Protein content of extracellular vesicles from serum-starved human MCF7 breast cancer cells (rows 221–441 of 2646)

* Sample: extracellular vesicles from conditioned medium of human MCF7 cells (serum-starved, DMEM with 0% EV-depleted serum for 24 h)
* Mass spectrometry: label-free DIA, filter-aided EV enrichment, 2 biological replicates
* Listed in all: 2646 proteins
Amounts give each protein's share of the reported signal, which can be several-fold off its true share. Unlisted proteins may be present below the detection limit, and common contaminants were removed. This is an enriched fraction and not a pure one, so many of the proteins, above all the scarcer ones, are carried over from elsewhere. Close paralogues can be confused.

Gene	Accession	Name	Abundance (ppm)	Seen in	Annotated in
TRA2B	P62995	Transformer-2 protein homolog beta	720	2/2	nucleus
ILF3	Q12906	Interleukin enhancer-binding factor 3	720	2/2	nucleus and nucleolus
CNDP2	Q96KP4	Cytosolic non-specific dipeptidase	720	2/2	cytoplasm
LXN	Q9BS40	Latexin	720	2/2	cytoplasm
LCN2	P80188	Neutrophil gelatinase-associated lipocalin	710	2/2	secreted and cytoplasmic granule lumen
NUDC	Q9Y266	Nuclear migration protein nudC	710	2/2	cytoplasm and cytoskeleton
IDH1	O75874	Isocitrate dehydrogenase [NADP] cytoplasmic	710	2/2	cytoplasm and cytosol
EIF2S1	P05198	Eukaryotic translation initiation factor 2 subunit 1	710	2/2	cytoplasm and stress granule
SEPTIN9	Q9UHD8	Septin-9	700	2/2	cytoplasm and cytoskeleton
PPA1	Q15181	Inorganic pyrophosphatase	700	2/2	cytoplasm
AHSA1	O95433	Activator of 90 kDa heat shock protein ATPase homolog 1	700	2/2	cytoplasm and cytosol
EWSR1	Q01844	RNA-binding protein EWS	690	2/2	nucleus and cytoplasm
VCL	P18206	Vinculin	690	2/2	cell membrane and cell junction
RPS5	P46782	Small ribosomal subunit protein uS7	690	2/2	cytoplasm and nucleus
ILF2	Q12905	Interleukin enhancer-binding factor 2	690	2/2	nucleus and nucleolus
SYNCRIP	O60506	Heterogeneous nuclear ribonucleoprotein Q	680	2/2	cytoplasm and microsome
EIF3A	Q14152	Eukaryotic translation initiation factor 3 subunit A	680	2/2	cytoplasm
MAGOH/MAGOHB	P61326	Protein mago nashi homolog	680	2/2	nucleus and cytoplasm
ARHGDIA	P52565	Rho GDP-dissociation inhibitor 1	670	2/2	cytoplasm
SUB1	P53999	Activated RNA polymerase II transcriptional coactivator p15	670	2/2	nucleus
HK1	P19367	Hexokinase-1	660	2/2	mitochondrion and cytoplasm
LGALS3	P17931	Galectin-3	660	2/2	cytoplasm and nucleus
KHDRBS1	Q07666	KH domain-containing, RNA-binding, signal transduction-associated protein 1	660	2/2	nucleus and cytoplasm
RUVBL1	Q9Y265	RuvB-like 1	660	2/2	nucleus and nucleoplasm
CRABP2	P29373	Cellular retinoic acid-binding protein 2	660	2/2	cytoplasm and endoplasmic reticulum
FUBP1	Q96AE4	Far upstream element-binding protein 1	650	2/2	nucleus
HNRNPA1	P09651	Heterogeneous nuclear ribonucleoprotein A1	650	2/2	nucleus and cytoplasm
TALDO1	P37837	Transaldolase	650	2/2	nucleus and cytoplasm
UBE2V1	Q13404	Ubiquitin-conjugating enzyme E2 variant 1	650	2/2	nucleus
SNRPA	P09012	U1 small nuclear ribonucleoprotein A	640	2/2	nucleus
PSMA4	P25789	Proteasome subunit alpha type-4	630	2/2	cytoplasm and nucleus
GDI2	P50395	Rab GDP dissociation inhibitor beta	630	2/2	cytoplasm and membrane
EIF6	P56537	Eukaryotic translation initiation factor 6	630	2/2	cytoplasm and nucleus
CORO1B	Q9BR76	Coronin-1B	620	2/2	cytoplasm and cytoskeleton
SEMA3B	Q13214	Semaphorin-3B	610	2/2	secreted and endoplasmic reticulum
SF3B2	Q13435	Splicing factor 3B subunit 2	610	2/2	nucleus
RAC1	P63000	Ras-related C3 botulinum toxin substrate 1	610	2/2	cell membrane and melanosome
EIF3I	Q13347	Eukaryotic translation initiation factor 3 subunit I	610	2/2	cytoplasm
SSRP1	Q08945	FACT complex subunit SSRP1	610	2/2	nucleus and nucleolus
NQO1	P15559	NAD(P)H dehydrogenase [quinone] 1	600	2/2	cytoplasm and cytosol
EEF1A2	Q05639	Elongation factor 1-alpha 2	600	2/2	endoplasmic reticulum
FDPS	P14324	Farnesyl pyrophosphate synthase	600	2/2	cytoplasm
RBBP7	Q16576	Histone-binding protein RBBP7	600	2/2	nucleus
PSMC2	P35998	26S proteasome regulatory subunit 7	600	2/2	cytoplasm
SNRNP70	P08621	U1 small nuclear ribonucleoprotein 70 kDa	590	2/2	nucleus and nucleoplasm
ATP5F1A	P25705	ATP synthase F(1) complex subunit alpha, mitochondrial	590	2/2	mitochondrion and cell membrane
EZR	P15311	Ezrin	590	2/2	apical cell membrane and cell projection
CAPZB	P47756	F-actin-capping protein subunit beta	580	2/2	cytoplasm and cytoskeleton
GBA1	P04062	Lysosomal acid glucosylceramidase	580	2/2	lysosome
CAT	P04040	Catalase	580	2/2	peroxisome
AP2A1	O95782	AP-2 complex subunit alpha-1	580	2/2	cell membrane and membrane
ANP32B	Q92688	Acidic leucine-rich nuclear phosphoprotein 32 family member B	580	2/2	nucleus and cytoplasm
SUPT16H	Q9Y5B9	FACT complex subunit SPT16	580	2/2	nucleus and chromosome
UPF1	Q92900	Regulator of nonsense transcripts 1	570	2/2	cytoplasm and p-body
RPL18A	Q02543	Large ribosomal subunit protein eL20	570	2/2	cytoplasm
FABP5	Q01469	Fatty acid-binding protein 5	570	2/2	cytoplasm and nucleus
MPO	P05164	Myeloperoxidase	570	2/2	lysosome
RPLP0	P05388	Large ribosomal subunit protein uL10	570	2/2	nucleus and cytoplasm
RPS23	P62266	Small ribosomal subunit protein uS12	570	2/2	cytoplasm and cytosol
C11orf68	Q9H3H3	UPF0696 protein C11orf68	560	2/2	
EIF3E	P60228	Eukaryotic translation initiation factor 3 subunit E	560	2/2	cytoplasm and nucleus
RPL21	P46778	Large ribosomal subunit protein eL21	560	2/2	cytoplasm and cytosol
EIF3H	O15372	Eukaryotic translation initiation factor 3 subunit H	550	2/2	cytoplasm
CELSR2	Q9HCU4	Cadherin EGF LAG seven-pass G-type receptor 2	550	2/2	cell membrane
CPSF6	Q16630	Cleavage and polyadenylation specificity factor subunit 6	540	2/2	nucleus and nucleoplasm
H2BC26	Q8N257	Histone H2B type 3-B	540	2/2	nucleus and chromosome
H1-4/H1-3/H1-2	P10412	Histone H1.4	540	2/2	nucleus and chromosome
PTBP1	P26599	Polypyrimidine tract-binding protein 1	540	2/2	nucleus
ACTR2	P61160	Actin-related protein 2	530	2/2	cytoplasm and cytoskeleton
ARPC1B	O15143	Actin-related protein 2/3 complex subunit 1B	530	2/2	cytoplasm and cytoskeleton
MUC5B	Q9HC84	Mucin-5B	530	2/2	secreted
SNRPD2	P62316	Small nuclear ribonucleoprotein Sm D2	530	2/2	cytoplasm and cytosol
DNM2	P50570	Dynamin-2	530	2/2	cytoplasm and cytoskeleton
MCM6	Q14566	DNA replication licensing factor MCM6	530	2/2	nucleus and chromosome
KARS1	Q15046	Lysine--tRNA ligase	520	2/2	cytoplasm and cytosol
NAMPT	P43490	Nicotinamide phosphoribosyltransferase	520	2/2	nucleus and cytoplasm
OTUB1	Q96FW1	Ubiquitin thioesterase OTUB1	520	2/2	cytoplasm
SNRPD3	P62318	Small nuclear ribonucleoprotein Sm D3	520	2/2	cytoplasm and cytosol
ATP1A1	P05023	Sodium/potassium-transporting ATPase subunit alpha-1	520	2/2	cell membrane and basolateral cell membrane
RPL23	P62829	Large ribosomal subunit protein uL14	510	2/2	cytoplasm
GNB2	P62879	Guanine nucleotide-binding protein G(I)/G(S)/G(T) subunit beta-2	510	2/2	cytoplasm and perinuclear region
PDIA6	Q15084	Protein disulfide-isomerase A6	510	2/2	endoplasmic reticulum and cell membrane
NANS	Q9NR45	N-acetylneuraminate-9-phosphate synthase	510	2/2	
TRA2A	Q13595	Transformer-2 protein homolog alpha	510	2/2	nucleus
DARS1	P14868	Aspartate--tRNA ligase, cytoplasmic	510	2/2	cytoplasm and cytosol
YWHAE	P62258	14-3-3 protein epsilon	500	2/2	nucleus and cytoplasm
MCM5	P33992	DNA replication licensing factor MCM5	500	2/2	nucleus and chromosome
CAPN1	P07384	Calpain-1 catalytic subunit	500	2/2	cytoplasm and cell membrane
FREM2	Q5SZK8	FRAS1-related extracellular matrix protein 2	500	2/2	cell membrane
S100A11	P31949	Protein S100-A11	490	2/2	cytoplasm and nucleus
NIBAN2	Q96TA1	Protein Niban 2	490	2/2	cytoplasm and cytosol
PSMD14	O00487	26S proteasome non-ATPase regulatory subunit 14	490	2/2	
TRIM16	O95361	Tripartite motif-containing protein 16	490	2/2	cytoplasm
RCC2	Q9P258	Protein RCC2	490	2/2	nucleus and nucleolus
RAP1A	P62834	Ras-related protein Rap-1A	490	2/2	cell membrane and cytoplasm
COPA	P53621	Coatomer subunit alpha	480	2/2	cytoplasm and Golgi
NONO	Q15233	Non-POU domain-containing octamer-binding protein	480	2/2	nucleus and nucleolus
NUDT21	O43809	Cleavage and polyadenylation specificity factor subunit 5	480	2/2	nucleus and cytoplasm
RPL24	P83731	Large ribosomal subunit protein eL24	480	2/2	cytoplasm
RAB7A	P51149	Ras-related protein Rab-7a	480	2/2	cytoplasmic vesicle and phagosome membrane
NHERF1	O14745	Na(+)/H(+) exchange regulatory cofactor NHE-RF1	480	2/2	cytoplasm and apical cell membrane
DDX17	Q92841	Probable ATP-dependent RNA helicase DDX17	480	2/2	nucleus and nucleolus
AP2S1	P53680	AP-2 complex subunit sigma	480	2/2	cell membrane and membrane
DDX6	P26196	Probable ATP-dependent RNA helicase DDX6	480	2/2	cytoplasm and p-body
CSE1L	P55060	Exportin-2	470	2/2	cytoplasm and nucleus
PFKP	Q01813	ATP-dependent 6-phosphofructokinase, platelet type	470	2/2	cytoplasm
SFN	P31947	14-3-3 protein sigma	470	2/2	cytoplasm and nucleus
MCM3	P25205	DNA replication licensing factor MCM3	470	2/2	nucleus and chromosome
STOM	P27105	Stomatin	470	2/2	cell membrane and cytoplasm
PGAM1	P18669	Phosphoglycerate mutase 1	470	2/2	
NME2	P22392	Nucleoside diphosphate kinase B	470	2/2	cytoplasm and cell projection
APOD	P05090	Apolipoprotein D	470	2/2	secreted
AARS1	P49588	Alanine--tRNA ligase, cytoplasmic	470	2/2	cytoplasm and nucleus
DDB1	Q16531	DNA damage-binding protein 1	460	2/2	cytoplasm and nucleus
PDCD6IP	Q8WUM4	Programmed cell death 6-interacting protein	460	2/2	cytoplasm and cytosol
MCM4	P33991	DNA replication licensing factor MCM4	460	2/2	nucleus and chromosome
PRPS1	P60891	Ribose-phosphate pyrophosphokinase 1	460	2/2	
ANXA1	P04083	Annexin A1	460	2/2	nucleus and cytoplasm
FUS	P35637	RNA-binding protein FUS	460	2/2	nucleus
ARPC3	O15145	Actin-related protein 2/3 complex subunit 3	450	2/2	cytoplasm and cytoskeleton
EIF3B	P55884	Eukaryotic translation initiation factor 3 subunit B	450	2/2	cytoplasm and stress granule
UBA2	Q9UBT2	SUMO-activating enzyme subunit 2	450	2/2	cytoplasm and nucleus
ETF1	P62495	Eukaryotic peptide chain release factor subunit 1	450	2/2	cytoplasm
FXR1	P51114	RNA-binding protein FXR1	450	2/2	cytoplasm and cytoplasmic ribonucleoprotein granule
KPNB1	Q14974	Importin subunit beta-1	450	2/2	cytoplasm and nucleus
SERPINH1	P50454	Serpin H1	450	2/2	endoplasmic reticulum
PRMT5	O14744	Protein arginine N-methyltransferase 5	440	2/2	cytoplasm and nucleus
ATP5F1B	P06576	ATP synthase F(1) complex subunit beta, mitochondrial	440	2/2	mitochondrion
EIF4A2	Q14240	Eukaryotic initiation factor 4A-II	440	1/2	
ACLY	P53396	ATP-citrate synthase	440	2/2	cytoplasm and cytosol
B4GALT1	P15291	Beta-1,4-galactosyltransferase 1	440	2/2	Golgi and cell membrane
RNPEP	Q9H4A4	Aminopeptidase B	440	2/2	secreted
VAT1	Q99536	Synaptic vesicle membrane protein VAT-1 homolog	440	2/2	cytoplasm and mitochondrion
EIF2S3	P41091	Eukaryotic translation initiation factor 2 subunit 3	440	2/2	cytoplasm and cytosol
CAPZA2	P47755	F-actin-capping protein subunit alpha-2	440	2/2	
TPI1	P60174	Triosephosphate isomerase	430	2/2	cytoplasm
PAFAH1B3	Q15102	Platelet-activating factor acetylhydrolase IB subunit alpha1	430	2/2	cytoplasm
PAPSS2	O95340	Bifunctional 3'-phosphoadenosine 5'-phosphosulfate synthase 2	430	2/2	
NPEPPS	P55786	Puromycin-sensitive aminopeptidase	430	2/2	cytoplasm and cytosol
PSMD3	O43242	26S proteasome non-ATPase regulatory subunit 3	430	2/2	
CORO1A	P31146	Coronin-1A	420	2/2	cytoplasm and cytoskeleton
PIGR	P01833	Polymeric immunoglobulin receptor	420	2/2	cell membrane and secreted
PSMC5	P62195	26S proteasome regulatory subunit 8	420	2/2	cytoplasm and nucleus
TFG	Q92734	Protein TFG	420	2/2	endoplasmic reticulum
PSMC1	P62191	26S proteasome regulatory subunit 4	420	2/2	cytoplasm and nucleus
PPA2	Q9H2U2	Inorganic pyrophosphatase 2, mitochondrial	410	2/2	mitochondrion
GMPR2	Q9P2T1	GMP reductase 2	410	2/2	
ARHGAP1	Q07960	Rho GTPase-activating protein 1	410	2/2	cytoplasm
C3	P01024	Complement C3	410	2/2	secreted and cell surface
SPTBN1	Q01082	Spectrin beta chain, non-erythrocytic 1	410	2/2	cytoplasm and cytoskeleton
PCMT1	P22061	Protein-L-isoaspartate(D-aspartate) O-methyltransferase	400	2/2	cytoplasm and cytosol
RARS1	P54136	Arginine--tRNA ligase, cytoplasmic	400	2/2	cytoplasm and cytosol
ARCN1	P48444	Coatomer subunit delta	400	2/2	cytoplasm and Golgi
COL12A1	Q99715	Collagen alpha-1(XII) chain	400	2/2	secreted and extracellular space
TAGLN2	P37802	Transgelin-2	400	2/2	
RAB11A/RAB11B	P62491	Ras-related protein Rab-11A	400	2/2	cell membrane and endosome membrane
PARK7	Q99497	Parkinson disease protein 7	400	2/2	cell membrane and cytoplasm
SARS1	P49591	Serine--tRNA ligase, cytoplasmic	390	2/2	cytoplasm and nucleus
EIF3G	O75821	Eukaryotic translation initiation factor 3 subunit G	390	2/2	cytoplasm and nucleus
DYNC1H1	Q14204	Cytoplasmic dynein 1 heavy chain 1	390	2/2	cytoplasm and cytoskeleton
POF1B	Q8WVV4	Protein POF1B	390	2/2	cell junction and tight junction
ALDH1A1	P00352	Aldehyde dehydrogenase 1A1	390	2/2	cytoplasm and cytosol
EPRS1	P07814	Bifunctional glutamate/proline--tRNA ligase	390	2/2	cytoplasm and cytosol
PKP1	Q13835	Plakophilin-1	380	2/2	cell junction and desmosome
RBMX	P38159	RNA-binding motif protein, X chromosome	380	2/2	nucleus
BUB3	O43684	Mitotic checkpoint protein BUB3	380	2/2	nucleus and chromosome
MYH9	P35579	Myosin-9	380	2/2	cytoplasm and cytoskeleton
IMPDH2	P12268	Inosine-5'-monophosphate dehydrogenase 2	380	2/2	cytoplasm and nucleus
LLGL2	Q6P1M3	LLGL scribble cell polarity complex component 2	380	2/2	cytoplasm
AP1M2	Q9Y6Q5	AP-1 complex subunit mu-2	380	2/2	Golgi and cytoplasmic vesicle
RPS10	P46783	Small ribosomal subunit protein eS10	380	2/2	cytoplasm and nucleus
UBE2V2	Q15819	Ubiquitin-conjugating enzyme E2 variant 2	380	2/2	
PSMC4	P43686	26S proteasome regulatory subunit 6B	380	2/2	cytoplasm and nucleus
PXDN	Q92626	Peroxidasin homolog	380	2/2	secreted and extracellular space
CLIC3	O95833	Chloride intracellular channel protein 3	370	2/2	nucleus and membrane
PRKACA	P17612	cAMP-dependent protein kinase catalytic subunit alpha	370	2/2	cytoplasm and cell membrane
TXN	P10599	Thioredoxin	370	2/2	nucleus and cytoplasm
SNRPD1	P62314	Small nuclear ribonucleoprotein Sm D1	370	2/2	cytoplasm and cytosol
AKR1C3	P42330	Aldo-keto reductase family 1 member C3	370	2/2	cytoplasm
AKR1B10	O60218	Aldo-keto reductase family 1 member B10	370	2/2	lysosome and secreted
RTN4	Q9NQC3	Reticulon-4	370	2/2	endoplasmic reticulum and cell membrane
DEK	P35659	Protein DEK	370	2/2	nucleus
PSMD2	Q13200	26S proteasome non-ATPase regulatory subunit 2	370	2/2	
OLA1	Q9NTK5	Obg-like ATPase 1	370	2/2	cytoplasm and nucleus
PDXK	O00764	Pyridoxal kinase	370	2/2	cytoplasm and cytosol
LUC7L2	Q9Y383	Putative RNA-binding protein Luc7-like 2	370	2/2	nucleus and nucleoplasm
NOP2	P46087	28S rRNA (cytosine(4447)-C(5))-methyltransferase	360	2/2	nucleus and nucleolus
AP1G1	O43747	AP-1 complex subunit gamma-1	360	2/2	Golgi and cytoplasmic vesicle
ALDOC	P09972	Fructose-bisphosphate aldolase C	360	2/2	
PPP2R1A	P30153	Serine/threonine-protein phosphatase 2A 65 kDa regulatory subunit A alpha isoform	360	2/2	cytoplasm and nucleus
RPL38	P63173	Large ribosomal subunit protein eL38	360	2/2	cytoplasm
ARPC5	O15511	Actin-related protein 2/3 complex subunit 5	360	2/2	cytoplasm and cytoskeleton
USP5	P45974	Ubiquitin carboxyl-terminal hydrolase 5	360	2/2	cytoplasm and stress granule
SEMA3F	Q13275	Semaphorin-3F	360	2/2	secreted
DDX3X	O00571	ATP-dependent RNA helicase DDX3X	360	2/2	cell membrane and nucleus
COPZ1	P61923	Coatomer subunit zeta-1	360	2/2	cytoplasm and Golgi
APRT	P07741	Adenine phosphoribosyltransferase	350	2/2	cytoplasm
RPS17	P08708	Small ribosomal subunit protein eS17	350	2/2	cytoplasm and nucleus
CD9	P21926	CD9 antigen	350	2/2	cell membrane and membrane
PRR4	Q16378	Proline-rich protein 4	350	2/2	secreted
DDX5	P17844	Probable ATP-dependent RNA helicase DDX5	350	2/2	nucleus and nucleolus
DPYSL2	Q16555	Dihydropyrimidinase-related protein 2	350	2/2	cytoplasm and cytosol
HNRNPU	Q00839	Heterogeneous nuclear ribonucleoprotein U	340	2/2	nucleus and chromosome
LDHB	P07195	L-lactate dehydrogenase B chain	340	2/2	cytoplasm and mitochondrion
ELAVL1	Q15717	ELAV-like protein 1	340	2/2	cytoplasm and nucleus
PUF60	Q9UHX1	Poly(U)-binding-splicing factor PUF60	340	2/2	nucleus
UBE2Z	Q9H832	Ubiquitin-conjugating enzyme E2 Z	340	2/2	cytoplasm and nucleus
SEPTIN7	Q16181	Septin-7	340	2/2	cytoplasm and chromosome
PSMD13	Q9UNM6	26S proteasome non-ATPase regulatory subunit 13	340	2/2	
MAT2A	P31153	S-adenosylmethionine synthase isoform type-2	340	2/2	
ME1	P48163	NADP-dependent malic enzyme	340	2/2	cytoplasm
ARMT1	Q9H993	Damage-control phosphatase ARMT1	330	2/2	
G3BP1	Q13283	Ras GTPase-activating protein-binding protein 1	330	2/2	cytoplasm and cytosol
GTF2I	P78347	General transcription factor II-I	330	2/2	cytoplasm and nucleus
ATP6AP2	O75787	Renin receptor	330	2/2	endoplasmic reticulum and lysosome
COPB1	P53618	Coatomer subunit beta	330	2/2	cytoplasm and Golgi
PRTN3	P24158	Myeloblastin	330	1/2	cytoplasmic granule and secreted
GSTO1	P78417	Glutathione S-transferase omega-1	330	2/2	cytoplasm and cytosol
GNAI2	P04899	Guanine nucleotide-binding protein G(i) subunit alpha-2	330	2/2	cytoplasm and cytoskeleton
MGP	P08493	Matrix Gla protein	320	2/2	secreted
CTSB	P07858	Cathepsin B	320	2/2	lysosome and melanosome